# Su(var)3-7 Protein suppressor of variegation 3-7 in Drosophila melanogaster [P20193]

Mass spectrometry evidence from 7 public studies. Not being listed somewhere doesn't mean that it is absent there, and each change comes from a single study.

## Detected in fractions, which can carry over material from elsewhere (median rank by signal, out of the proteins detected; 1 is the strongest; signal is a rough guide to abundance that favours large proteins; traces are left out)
- embryo, nuclear matrix | rank 180 of 1300 (1 study)
- Kc167 cells, nucleus | rank 440 of 3600 (1 study)
- embryo, nucleus | rank 440 of 3600 (1 study)

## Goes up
- salm knockdown vs wild type [indirect flight muscles of adult Drosophila melanogaster]: 1.7-fold (n=2)

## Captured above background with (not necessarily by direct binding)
- meta-loop anchor L34_A39 DNA vs control DNA pull-down [DNA pull-downs of in vitro assembled chromatin from Drosophila melanogaster embryo extract incubated with adult head nuclear extract]: 2.2-fold (n=3)
- meta-loop anchor L34_A42 DNA vs control DNA pull-down [DNA pull-downs of in vitro assembled chromatin from Drosophila melanogaster embryo extract incubated with adult head nuclear extract]: 2.7-fold (n=3)
- anti-RPII215 IP from UV-irradiated cells vs control IgG IP [immunoprecipitates from Drosophila melanogaster S2 cells]: 2.3-fold (n=6)

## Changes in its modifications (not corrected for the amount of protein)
- K269 SUMOylation (diGly remnant on lysine) (P20193): 6xHis-SUMO-TR pull-down vs wild-type control pull-down [ovaries of adult Drosophila melanogaster, Ni-affinity purified and K-GG enriched]: quantified only in His-SUMO (n=3)
- K699 SUMOylation (diGly remnant on lysine) (P20193): 6xHis-SUMO-TR pull-down vs wild-type control pull-down [ovaries of adult Drosophila melanogaster, Ni-affinity purified and K-GG enriched]: quantified only in His-SUMO (n=3)